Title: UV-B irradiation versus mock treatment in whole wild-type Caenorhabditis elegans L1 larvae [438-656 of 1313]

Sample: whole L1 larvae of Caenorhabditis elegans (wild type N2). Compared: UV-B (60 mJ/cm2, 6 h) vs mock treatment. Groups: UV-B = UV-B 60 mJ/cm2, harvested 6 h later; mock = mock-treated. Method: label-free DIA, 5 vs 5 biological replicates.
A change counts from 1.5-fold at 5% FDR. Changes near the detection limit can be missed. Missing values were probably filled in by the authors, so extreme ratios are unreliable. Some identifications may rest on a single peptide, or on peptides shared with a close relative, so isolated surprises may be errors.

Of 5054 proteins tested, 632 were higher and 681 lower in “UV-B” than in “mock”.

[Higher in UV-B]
- CELE_M01G12.9 (Decapping nuclease) [O62317] — 2.6×, 5/5 agree
- C33A12.4 (TFIP11) [Q18358] — 2.6×, 5/5 agree
- ttr-22 (TransThyretin-Related family domain) [Q22176] — 2.6×, 5/5 agree
- aly-1 (Ref/ALY RNA export adaptor family) [Q17561] — 2.6×, 5/5 agree
- CELE_M01H9.4 (Mediator of RNA polymerase II transcription subunit 7) [U4PBG3] — 2.6×, 5/5 agree
- abts-4 (Anion/Bicarbonate TranSporter family) [H2L0C4] — 2.6×, 5/5 agree
- CELE_F47G3.4 (TIL domain-containing protein) [G4S7A1] — 2.6×, 5/5 agree
- clec-50 (C-type LECtin) [Q9XUL7] — 2.6×, 5/5 agree
- CELE_H01G02.1 (Apple domain-containing protein) [E3W759] — 2.6×, 5/5 agree
- asp-12 (ASpartyl Protease) [O01531] — 2.6×, 5/5 agree
- C17F4.7 (MD-2-related lipid-recognition domain-containing protein) [Q9BKP8] — 2.6×, 5/5 agree
- dod-17 (Downstream Of DAF-16 (Regulated by DAF-16)) [O45667] — 2.6×, 5/5 agree
- C07E3.3 (SH2 domain-containing protein) [K8FDZ1] — 2.6×, 5/5 agree
- clec-17 (C-type LECtin) [O17741] — 2.5×, 5/5 agree
- ttr-23 (TransThyretin-Related family domain) [Q22643] — 2.5×, 5/5 agree
- ugt-26 (UDP-glucuronosyltransferase) [B1Q250] — 2.5×, 5/5 agree
- aip-1 (Arsenite Inducible Protein) [Q9XUW8] — 2.5×, 5/5 agree
- CELE_Y60C6A.1 (CX domain-containing protein) [Q9UAZ5] — 2.5×, 5/5 agree
- ugt-28 (UDP-GlucuronosylTransferase) [H2L0C9] — 2.5×, 5/5 agree
- CELE_F09F7.6 (Ferritin) [Q19276] — 2.5×, 5/5 agree
- CELE_K11E4.1 (Fungal lipase-type domain-containing protein) [Q21428] — 2.5×, 5/5 agree
- spp-14 (SaPosin-like Protein family) [Q2XN18] — 2.5×, 5/5 agree
- CELE_T28H10.3 (legumain) [G5EBF4] — 2.5×, 5/5 agree
- hpo-26 (CC domain-containing protein) [Q9UAV9] — 2.5×, 5/5 agree
- cgp-1 (GTP-binding protein cgp-1) [Q18905] — 2.5×, 5/5 agree
- irg-6 (Infection Response protein) [H9G326] — 2.5×, 5/5 agree
- far-3 (Fatty Acid/Retinol binding protein) [Q19478] — 2.5×, 5/5 agree
- CELE_H05C05.2 (SPK domain-containing protein) [H2L0A7] — 2.5×, 5/5 agree
- C15B12.8 (sarcosine oxidasee (formaldehyde-forming)) [Q8WSW2] — 2.5×, 5/5 agree
- CELE_M01H9.3 (Expressed conserved protein) [Q95ZL3] — 2.4×, 5/5 agree
- CELE_Y42G9A.2 (Secreted protein) [Q9N4Z4] — 2.4×, 5/5 agree
- CELE_F20D1.3 (Protein Skeletor) [Q93535] — 2.4×, 5/5 agree
- idi-1 (Isopentenyl Diphosphate Isomerase) [G5EFQ1] — 2.4×, 5/5 agree
- C18B2.4 (GRAM domain-containing protein) [Q18075] — 2.4×, 5/5 agree
- ttr-20 (TransThyretin-Related family domain) [Q20089] — 2.4×, 5/5 agree
- CELE_T19D12.4 (VWFA domain-containing protein) [O76836] — 2.4×, 5/5 agree
- CELE_ZK1055.6 (Protein F37C4.5) [H2KZM0] — 2.4×, 5/5 agree
- CELE_T02E9.5 (Secreted protein) [Q9U382] — 2.4×, 5/5 agree
- vps-60 (Related to yeast Vacuolar Protein Sorting factor) [O16458] — 2.3×, 5/5 agree
- CELE_ZK822.4 (SXP/RAL-2 family protein Ani s 5-like cation-binding domain-containing protein) [Q23615] — 2.3×, 5/5 agree
- ttr-7 (TransThyretin-Related family domain) [Q7YZH4] — 2.3×, 5/5 agree
- nex-1 (Annexin) [G5EEA8] — 2.3×, 5/5 agree
- CELE_K06G5.1 (VWFA domain-containing protein) [Q9XUT9] — 2.3×, 5/5 agree
- C32H11.4 (CUB-like domain-containing protein) [Q9XUH7] — 2.3×, 5/5 agree
- hpo-32 (Remorin_C domain-containing protein) [P91017] — 2.3×, 5/5 agree
- ttr-30 (TransThyretin-Related family domain) [Q22341] — 2.3×, 5/5 agree
- irg-3 (Infection Response protein) [A0A0M7REP5] — 2.3×, 5/5 agree
- CELE_ZK596.1 (SXP/RAL-2 family protein Ani s 5-like cation-binding domain-containing protein) [Q23545] — 2.3×, 5/5 agree
- npp-9 (Nuclear Pore complex Protein) [Q21021] — 2.3×, 5/5 agree
- CELE_F59B1.8 (CHK kinase-like domain-containing protein) [O61882] — 2.3×, 5/5 agree
- clec-66 (C-type LECtin) [O45445] — 2.2×, 5/5 agree
- CELE_R08E3.2 (Uncharacterized protein) [Q21849] — 2.2×, 5/5 agree
- CELE_Y105C5B.5 (DUF4440 domain-containing protein) [Q9U315] — 2.2×, 5/5 agree
- gst-30 (Glutathione S-Transferase) [Q23520] — 2.2×, 5/5 agree
- skr-3 (Skp1-related protein) [G5EE67] — 2.2×, 5/5 agree
- nhr-84 (Nuclear Hormone Receptor family) [O45756] — 2.2×, 5/5 agree
- CELE_E04F6.9 (Periplasmic protein) [Q19064] — 2.2×, 5/5 agree
- ttr-6 (TransThyretin-Related family domain) [O17345] — 2.2×, 5/5 agree
- mec-9 (Kunitz/Bovine pancreatic trypsin inhibitor domain protein) [Q18761] — 2.2×, 5/5 agree
- CELE_T28A11.2 (T20D4.11-like domain-containing protein) [A5HU97] — 2.2×, 5/5 agree
- lec-2 (32 kDa GBP) [Q20684] — 2.2×, 5/5 agree
- CELE_F53F4.13 (Minor capsid protein) [Q20724] — 2.2×, 5/5 agree
- CELE_F25E5.8 (S39A8 protein) [H2KYV5] — 2.2×, 5/5 agree
- CELE_ZK262.2 (Fungal lipase-type domain-containing protein) [Q9XTR7] — 2.2×, 5/5 agree
- pgp-6 (P-GlycoProtein related) [G1K0X0] — 2.2×, 5/5 agree
- vps-37 (Related to yeast Vacuolar Protein Sorting factor) [O44158] — 2.2×, 5/5 agree
- rsy-1 (Regulator of SYnapse formation) [A8XQ35] — 2.2×, 5/5 agree
- C53B7.3 (Prion-like-(Q/N-rich)-domain-bearing protein) [A8WFK2] — 2.2×, 5/5 agree
- C01B10.6 (EGF-like domain-containing protein) [H2KYC9] — 2.2×, 5/5 agree
- CELE_F22D6.2 (AN1-type domain-containing protein) [Q19723] — 2.2×, 5/5 agree
- CELE_T21H3.1 (Fungal lipase-type domain-containing protein) [H2KZV5] — 2.2×, 5/5 agree
- cyp-14a5 (CYtochrome P450 family) [Q27531] — 2.2×, 5/5 agree
- aakg-4 (AMP-Activated protein Kinase Gamma subunit) [H2L0K0] — 2.2×, 5/5 agree
- CELE_T02B11.3 (DUF19 domain-containing protein) [H2L0C8] — 2.2×, 5/5 agree
- CELE_F16H6.10 (FTH domain-containing protein) [G5ECG9] — 2.2×, 5/5 agree
- C37A2.8 (Coiled-coil domain-containing protein 174) [O01506] — 2.2×, 5/5 agree
- CELE_F20A1.10 (Transcellular chaperone signaling (X)cross tissue) [Q19616] — 2.2×, 5/5 agree
- ace-2 (Carboxylic ester hydrolase) [G5EDV9] — 2.2×, 5/5 agree
- flp-21 (FMRFamide-like neuropeptide 21) [Q18234] — 2.2×, 5/5 agree
- CELE_T22B7.4 (SGF29 C-terminal domain-containing protein) [Q23039] — 2.2×, 5/5 agree
- cyp-33c8 (CYtochrome P450 family) [O02641] — 2.2×, 5/5 agree
- CELE_F01D5.3 (ShKT domain-containing protein) [Q9XVB4] — 2.2×, 5/5 agree
- usp-33 (Ubiquitin carboxyl-terminal hydrolase) [Q93875] — 2.1×, 5/5 agree
- ercc-1 (ERCC (DNA excision repair protein) homolog) [Q93456] — 2.1×, 5/5 agree
- CELE_F55G11.2 (CUB-like domain-containing protein) [Q9XUD8] — 2.1×, 5/5 agree
- CELE_T04H1.5 (G patch domain-containing protein 11) [Q22178] — 2.1×, 5/5 agree
- CELE_K05F6.10 (MATH domain-containing protein) [O44870] — 2.1×, 5/5 agree
- C49F5.7 (Acyl carrier protein) [O17685] — 2.1×, 5/5 agree
- CELE_F10A3.17 (DUF38 domain-containing protein) [A7LPJ5] — 2.1×, 5/5 agree
- tli-1 (ToLlIp homolog) [Q93565] — 2.1×, 5/5 agree
- csb-1 (CSB (Cockayne Syndrome B) homolog) [Q93781] — 2.1×, 5/5 agree
- C29F3.7 (CUB-like domain-containing protein) [O17616] — 2.1×, 5/5 agree
- CELE_W05H9.1 (Lysosome-Related Organelle protein) [L8E833] — 2.1×, 5/5 agree
- CELE_Y18D10A.11 (Dynein regulatory complex subunit 4) [Q9XW20] — 2.1×, 5/5 agree
- sek-3 (SAPK/ERK kinase) [Q23326] — 2.1×, 5/5 agree
- ttr-21 (TransThyretin-Related family domain) [O17776] — 2.1×, 5/5 agree
- CELE_F47B8.3 (Glutaredoxin domain-containing protein) [Q20519] — 2.1×, 5/5 agree
- clec-63 (C-type LECtin) [O45444] — 2.1×, 5/5 agree
- CELE_ZK909.3 (Guanosine-3',5'-bis(diphosphate) 3'-pyrophosphohydrolase MESH1) [O18307] — 2.1×, 5/5 agree
- scrm-4 (Phospholipid scramblase) [O62149] — 2×, 5/5 agree
- CELE_ZK822.2 (SXP/RAL-2 family protein Ani s 5-like cation-binding domain-containing protein) [Q23614] — 2×, 5/5 agree
- math-41 (MATH (Meprin-associated Traf homology) domain containing) [O76640] — 2×, 5/5 agree
- CELE_Y40B1A.2 (Uncharacterized protein) [Q9XW28] — 2×, 5/5 agree
- CELE_T01D1.3 (BPTI/Kunitz inhibitor domain-containing protein) [P91415] — 2×, 5/5 agree
- CELE_Y69E1A.5 (Phosphatidylethanolamine-binding protein) [Q9XW37] — 2×, 5/5 agree
- lys-8 (LYSozyme) [Q09975] — 2×, 5/5 agree
- ttr-31 (TransThyretin-Related family domain) [Q93805] — 2×, 5/5 agree
- CELE_Y51A2D.13 (PLD phosphodiesterase domain-containing protein) [Q8I4C7] — 2×, 5/5 agree
- CELE_Y39G8B.9 (ShKT domain-containing protein) [Q7YXD7] — 2×, 5/5 agree

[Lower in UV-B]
- kqt-1 (KQT-1 potassium channel) [G5EDN5] — 2.4×, 5/5 agree
- CELE_ZC123.4 (Protein kinase domain-containing protein) [H2L0S6] — 2.4×, 5/5 agree
- mbk-2 (Dual specificity tyrosine-phosphorylation-regulated kinase mbk-2) [Q9XTF3] — 2.4×, 5/5 agree
- CELE_Y54F10BM.1 (PPM-type phosphatase domain-containing protein) [Q95XK4] — 2.4×, 5/5 agree
- CELE_F16F9.4 (Alpha/beta hydrolase fold-3 domain-containing protein) [Q94187] — 2.4×, 5/5 agree
- dpy-11 (DumPY: shorter than wild-type) [G5EC91] — 2.4×, 5/5 agree
- dhs-29 (DeHydrogenases, Short chain) [Q19843] — 2.4×, 5/5 agree
- ugt-46 (Putative UDP-glucuronosyltransferase ugt-46) [Q10941] — 2.4×, 5/5 agree
- sec-61 (Yeast SEC homolog) [G3MU88] — 2.4×, 5/5 agree
- C09G4.4 (C09G4.4 protein) [G5ED81] — 2.4×, 5/5 agree
- rab-21 (RAB family) [Q22045] — 2.4×, 5/5 agree
- aagr-4 (Acid Alpha Glucosidase Relate) [O17352] — 2.4×, 5/5 agree
- C04E6.11 (RAP domain-containing protein) [O01470] — 2.4×, 5/5 agree
- fkb-5 (Peptidylprolyl isomerase) [P91180] — 2.4×, 5/5 agree
- ugt-49 (UDP-glucuronosyltransferase) [Q17399] — 2.4×, 5/5 agree
- ugt-9 (UDP-GlucuronosylTransferase) [H2KZ88] — 2.3×, 5/5 agree
- rhgf-2 (DH domain-containing protein) [I1W6S5] — 2.3×, 5/5 agree
- acox-1.1 (Acyl-coenzyme A oxidase acox-1.1) [O62140] — 2.3×, 5/5 agree
- cdt-1 (CDT (S. pombe CDC10 Dependent Transcript) homolog) [Q86S68] — 2.3×, 4/5 agree
- gst-27 (Glutathione S-Transferase) [Q9NAB3] — 2.3×, 5/5 agree
- dnj-8 (DNaJ domain (Prokaryotic heat shock protein)) [Q95QQ1] — 2.3×, 5/5 agree
- CELE_F53B3.5 (Conserved plasma membrane protein) [Q20713] — 2.3×, 5/5 agree
- acl-7 (ACyLtransferase-like) [G5EFP8] — 2.3×, 5/5 agree
- C05D2.8 (DUF3598 domain-containing protein) [O45136] — 2.3×, 5/5 agree
- hpo-28 (Major sperm protein) [Q10956] — 2.3×, 5/5 agree
- hyl-1 (Ceramide synthase hyl-1) [G5ED45] — 2.3×, 5/5 agree
- rps-29 (Ribosomal Protein, Small subunit) [P90983] — 2.3×, 4/5 agree
- rnf-145 (RING finger protein 145 homolog) [Q95Y82] — 2.3×, 5/5 agree
- faah-3 (Fatty Acid Amide Hydrolase homolog) [O45089] — 2.3×, 5/5 agree
- CELE_Y37E11AL.6 (GPS domain-containing protein) [U4PBW3] — 2.3×, 5/5 agree
- CELE_ZK154.4 (Uncharacterized protein) [Q94313] — 2.3×, 5/5 agree
- CELE_W08F4.3 (Sigma non-opioid intracellular receptor 1) [O02109] — 2.2×, 5/5 agree
- CELE_Y116A8C.10 (Rab-like protein 3) [D0FK02] — 2.2×, 5/5 agree
- sqv-6 (Xylosyltransferase sqv-6) [Q965Q8] — 2.2×, 4/5 agree
- msh-6 (MSH (MutS Homolog) family) [Q9N3T8] — 2.2×, 5/5 agree
- CELE_F55F10.1 (Midasin) [L8E6W9] — 2.2×, 5/5 agree
- scp-1 (SREBP Cleavage activating Protein (SCAP) homolog) [Q18968] — 2.2×, 5/5 agree
- orc-5 (ORC (Origin Recognition Complex) subunit) [Q23249] — 2.2×, 5/5 agree
- C23H4.7 (Carboxylic ester hydrolase) [Q8MQC8] — 2.2×, 5/5 agree
- ugt-19 (UDP-GlucuronosylTransferase) [Q9TYY4] — 2.2×, 5/5 agree
- Y92H12BL.1 (Threonylcarbamoyladenosine tRNA methylthiotransferase) [Q8MXQ7] — 2.2×, 5/5 agree
- rps-30 (40S ribosomal protein S30) [Q18231] — 2.2×, 5/5 agree
- pmp-3 (Peroxisomal Membrane Protein related) [F5GUC6] — 2.2×, 5/5 agree
- CELE_ZC506.1 (alpha-1,2-Mannosidase) [Q09641] — 2.2×, 5/5 agree
- rde-8 (RNase NYN domain-containing protein) [Q23342] — 2.2×, 5/5 agree
- sec-12 (Yeast SEC homolog) [Q21115] — 2.2×, 5/5 agree
- ugt-8 (UDP-GlucuronosylTransferase) [Q9TXZ4] — 2.2×, 5/5 agree
- dhs-4 (DeHydrogenases, Short chain) [O18030] — 2.2×, 5/5 agree
- scpl-4 (Mitochondrial import inner membrane translocase subunit TIM50) [Q22647] — 2.2×, 5/5 agree
- CELE_T23G7.3 (G-patch domain-containing protein) [Q22705] — 2.2×, 5/5 agree
- cytb-5.1 (YTochrome B) [Q93315] — 2.2×, 5/5 agree
- paqr-1 (Progestin and adipoQ receptor-like protein 1) [Q94177] — 2.2×, 5/5 agree
- atic-1 (5-Aminoimidazole-4-carboxamide ribonucleotide formylTransferase/IMP Cyclohydrolase homolog) [Q95QQ4] — 2.1×, 5/5 agree
- CELE_F17C11.7 (Phosphatidylinositol glycan, class T) [Q19518] — 2.1×, 5/5 agree
- msh-2 (MSH (MutS Homolog) family) [Q9TXR4] — 2.1×, 5/5 agree
- nhr-140 (Nuclear Hormone Receptor family) [Q18394] — 2.1×, 5/5 agree
- C23H3.2 (DUF3810 domain-containing protein) [H2KYX4] — 2.1×, 5/5 agree
- cyp-25a2 (CYtochrome P450 family) [Q27476] — 2.1×, 5/5 agree
- CELE_Y39A1A.20 (Uncharacterized protein) [Q9XX30] — 2.1×, 5/5 agree
- C05D12.3 (EGF-like domain-containing protein) [Q2PJ78] — 2.1×, 5/5 agree
- CELE_T23C6.4 (Caprin-1_dimer domain-containing protein) [O02040] — 2.1×, 5/5 agree
- CELE_F20G2.3 (CRAL-TRIO domain-containing protein) [Q93546] — 2.1×, 5/5 agree
- klp-3 (Kinesin-like protein klp-3) [P45962] — 2.1×, 5/5 agree
- cyp-33c9 (CYtochrome P450 family) [O16482] — 2.1×, 5/5 agree
- CELE_Y53F4B.21 (HEPN_LA2681 domain-containing protein) [Q9NA99] — 2.1×, 5/5 agree
- tag-179 (Dol-P-Glc:Glc(2)Man(9)GlcNAc(2)-PP-Dol alpha-1,2-glucosyltransferase) [O02332] — 2.1×, 5/5 agree
- CELE_T10G3.3 (Abnormal cell migration protein 18-like fibronectin type I domain-containing protein) [P92020] — 2.1×, 5/5 agree
- ugt-22 (UDP-glucuronosyltransferase) [Q9U3Q6] — 2.1×, 5/5 agree
- arrd-19 (ARRestin Domain protein) [Q9GYT4] — 2.1×, 5/5 agree
- haf-4 (HAlF transporter (PGP related)) [Q9TZD9] — 2.1×, 5/5 agree
- mtk-1 (MTK1/MEKK4 homolog) [O01837] — 2.1×, 5/5 agree
- math-34 (MATH (Meprin-associated Traf homology) domain containing) [H2L040] — 2.1×, 5/5 agree
- ugt-2 (UDP-GlucuronosylTransferase) [Q17404] — 2.1×, 4/5 agree
- ptr-21 (PaTched Related family) [Q9N2Z6] — 2.1×, 5/5 agree
- CELE_Y80D3A.9 (DUF833-domain-containing protein) [Q9U1Q8] — 2.1×, 5/5 agree
- hpo-3 (Chitin synthase) [A0A131MBA2] — 2.1×, 5/5 agree
- pri-2 (DNA primase large subunit) [O02334] — 2.1×, 5/5 agree
- hacd-1 (Hydroxy-Acyl-CoA Dehydrogenase) [O44608] — 2.1×, 5/5 agree
- CELE_T19A5.1 (TPR_REGION domain-containing protein) [Q22554] — 2.1×, 5/5 agree
- hex-4 (HEXosaminidase) [Q8WTK2] — 2.1×, 5/5 agree
- CELE_F53C3.13 (Phosphatidic acid phosphatase type 2/haloperoxidase domain-containing protein) [H2KZD2] — 2.1×, 5/5 agree
- gcn-1 (GCN (Yeast General Control Nondrepressible) homolog) [B3CJ34] — 2.1×, 5/5 agree
- air-1 (Aurora/Ipl1 Related kinase) [G5EDL3] — 2.1×, 5/5 agree
- D2023.4 (Thialysine N-epsilon-acetyltransferase) [O17731] — 2.1×, 5/5 agree
- CELE_Y57A10A.23 (Thioredoxin domain-containing protein) [Q9NA78] — 2.1×, 5/5 agree
- oxi-1 (OXidative stress Induced) [Q9XXE6] — 2.1×, 5/5 agree
- rbr-2 (Lysine-specific demethylase rbr-2) [Q23541] — 2.1×, 5/5 agree
- rpl-30 (Ribosomal Protein, Large subunit) [Q9XWS4] — 2.1×, 5/5 agree
- CELE_Y87G2A.2 (Acyl-coenzyme A thioesterase 8) [Q9U1Q5] — 2×, 5/5 agree
- set-29 (SET (Trithorax/polycomb) domain containing) [Q9BPP1] — 2×, 5/5 agree
- ztf-6 (Zinc finger protein ztf-6) [G5EC77] — 2×, 5/5 agree
- drh-3 (Dicer Related Helicase) [Q93413] — 2×, 5/5 agree
- cyp-25a3 (CYtochrome P450 family) [Q1HB05] — 2×, 5/5 agree
- K11H3.3 (Putative tricarboxylate transport protein, mitochondrial) [P34519] — 2×, 5/5 agree
- pmp-1 (Peroxisomal Membrane Protein related) [Q18597] — 2×, 5/5 agree
- CELE_F56A8.5 (F-box domain-containing protein) [O45576] — 2×, 5/5 agree
- cat-2 (Tyrosine 3-monooxygenase) [P90986] — 2×, 4/5 agree
- spds-1 (SPermiDine Synthase) [B4E3X6] — 2×, 5/5 agree
- CELE_Y47D3A.29 (DNA polymerase) [C7IVS4] — 2×, 5/5 agree
- C44C10.11 (Rhoptry protein) [Q5TYJ7] — 2×, 5/5 agree
- CELE_Y94H6A.5 (RNA helicase) [Q688Z3] — 2×, 5/5 agree
- CELE_Y51H4A.15 (Pre-rRNA-processing protein TSR2 homolog) [Q2HQJ8] — 2×, 5/5 agree
- orc-3 (ORC (Origin Recognition Complex) subunit) [Q95Y69] — 2×, 5/5 agree
- utp-20 (UTP small subunit (SSU) processome component homolog) [Q19545] — 2×, 5/5 agree
- C01A2.2 (Uncharacterized protein) [Q9XVT7] — 2×, 5/5 agree
- CELE_F42F12.4 (1,2-dihydroxy-3-keto-5-methylthiopentene dioxygenase) [Q20340] — 2×, 5/5 agree
- gly-7 (Probable N-acetylgalactosaminyltransferase 7) [O61397] — 2×, 5/5 agree
- C06H5.6 (Major facilitator superfamily (MFS) profile domain-containing protein) [G5EDA7] — 2×, 4/5 agree
- CELE_F26E4.6 (Cytochrome c oxidase polypeptide VIIc) [O18687] — 2×, 5/5 agree
- vha-4 (V-type proton ATPase 21 kDa proteolipid subunit c'') [G5EDB8] — 2×, 5/5 agree